== Plasmodium falciparum Uncharacterized protein (PF3D7_0910200) [Q8I350] ==

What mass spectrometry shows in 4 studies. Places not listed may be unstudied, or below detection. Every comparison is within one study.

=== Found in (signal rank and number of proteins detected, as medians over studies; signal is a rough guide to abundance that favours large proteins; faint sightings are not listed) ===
- gametocytes  #1700 of 4300 (1 study)
- asexual blood stage (Plasmodium falciparum with Homo sapiens)  #3200 of 5900 (1 study)
- cultured cells  #2600 of 3800 (2 studies, 2400 to 2800)

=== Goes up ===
- Plasmodium falciparum parasites in cultured human red blood cells, whole cell lysate; GID1 knockout vs wild type: 1.7-fold (n=5)
- Plasmodium falciparum parasites in cultured human red blood cells, whole cell lysate; GID2 knockout vs wild type: 1.9-fold (n=5)

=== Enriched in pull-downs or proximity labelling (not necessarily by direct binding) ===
- streptavidin pull-downs from Plasmodium falciparum 3D7 blood-stage parasites expressing 2xFKBP-PfVAP and FRB-miniTurbo; rapalog-induced miniTurbo recruitment to PfVAP vs no rapalog: 2.1-fold (n=3)